PA4616 Probable c4-dicarboxylate-binding protein, Pseudomonas aeruginosa [Q9HVH5]

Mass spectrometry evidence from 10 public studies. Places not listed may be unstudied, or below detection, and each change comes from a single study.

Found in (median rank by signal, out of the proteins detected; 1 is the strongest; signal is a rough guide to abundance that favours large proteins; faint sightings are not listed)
cultured cells (Pseudomonas aeruginosa with Pseudomonas phage phiKZ)  #1200 of 3000 (2 studies, 1100 to 1300)
intracellular in epithelial cells (Pseudomonas aeruginosa with Homo sapiens)  #1800 of 4200 (1 study)
cultured cells (Pseudomonas aeruginosa with Pseudomonas phage WCHPA-P1)  #1800 of 3400 (1 study)
cultured cells  #1700 of 2800 (7 studies, 790 to 2900)

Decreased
lon disruption mutant vs wild type, at 0 min after spectinomycin — Pseudomonas aeruginosa PAO1 cells grown in LB — 2-fold (n=3)